== Nectin3 Nectin cell adhesion molecule 3, Rattus norvegicus [D4A5C0] ==

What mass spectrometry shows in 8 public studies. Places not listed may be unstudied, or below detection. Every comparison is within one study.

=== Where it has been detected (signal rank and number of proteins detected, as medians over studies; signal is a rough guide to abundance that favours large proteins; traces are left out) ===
* INS-1E cells — rank 4600 of 10000 (1 study)
* glomerulus — rank 3800 of 6200 (1 study)
* INS-1 cells — rank 3500 of 5000 (1 study)
* kidney tubules — rank 3800 of 5900 (1 study)
* bone marrow mesenchymal stromal cells — rank 4300 of 7300 (1 study)
* testis — rank 3900 of 5600 (1 study)
* hippocampus — rank 5200 of 8000 (3 studies, 3200 to 5200)

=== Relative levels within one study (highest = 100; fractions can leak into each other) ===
* fractions of INS-1E cells: nucleus 100, membranes 53, whole 48, cytoplasm 7

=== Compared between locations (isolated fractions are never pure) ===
* cytoplasm vs total lysate [Rattus norvegicus INS-1E cells]: 11x lower (n=3)
* nucleus vs total lysate [Rattus norvegicus INS-1E cells]: 2x higher (n=3)